# MARK2 Serine/threonine-protein kinase MARK2, Bos taurus [A0AAA9T8T9]

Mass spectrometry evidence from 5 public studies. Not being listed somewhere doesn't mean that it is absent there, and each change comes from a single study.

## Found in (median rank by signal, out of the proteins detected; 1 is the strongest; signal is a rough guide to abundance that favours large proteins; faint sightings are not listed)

• arcuate nucleus  rank 1800 of 4300 (1 study)
• MDBK cells (Bos taurus with Caprine alphaherpesvirus 1)  rank 1700 of 3100 (1 study)
• MDBK cells  rank 1800 of 3100 (1 study)
• rumen epithelium  rank 1800 of 3000 (1 study)
• granulosa cells  rank 2800 of 4100 (1 study)
• kidney  rank 3300 of 5200 (1 study)